EPM2A interacting protein 1 (EPM2AIP1) in Sus scrofa

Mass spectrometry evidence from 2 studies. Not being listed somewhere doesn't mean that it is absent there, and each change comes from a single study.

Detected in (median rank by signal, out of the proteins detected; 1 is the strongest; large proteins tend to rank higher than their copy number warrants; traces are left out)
  cerebral cortex  #1700 of 4600 (1 study)
  pituitary gland  #2400 of 6400 (1 study)
  caudate nucleus  #2800 of 5100 (1 study)